tsf – Elongation factor Ts in Pseudomonas putida

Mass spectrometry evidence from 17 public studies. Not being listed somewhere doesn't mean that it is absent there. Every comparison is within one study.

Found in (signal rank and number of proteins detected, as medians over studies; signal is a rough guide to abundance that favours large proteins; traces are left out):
* cultured cells; #31 of 2000 (16 studies, middle half 18 to 38)

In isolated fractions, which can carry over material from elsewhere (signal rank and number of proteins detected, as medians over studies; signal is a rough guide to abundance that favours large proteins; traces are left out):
* cultured cells, membranes; #85 of 2400 (1 study)
* cultured cells, culture medium; #57 of 470 (1 study)

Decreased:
* acetate vs glucose as carbon source [Pseudomonas putida KT2440 wild-type strain cultures]: 1.7-fold (n=3)
* CRISPRi PP_0368+PP_0751+PP_0812+PP_0815 vs control strain [Pseudomonas putida KT2440 CRISPRi strains engineered for isoprenol production]: 1.5-fold (n=3)
* CRISPRi PP_0813+PP_0814+PP_0815 vs control strain [Pseudomonas putida KT2440 CRISPRi strains engineered for isoprenol production]: 1.8-fold (n=3)
* CRISPRi PP_0814+PP_0815+PP_1506 vs control strain [Pseudomonas putida KT2440 CRISPRi strains engineered for isoprenol production]: 1.5-fold (n=3)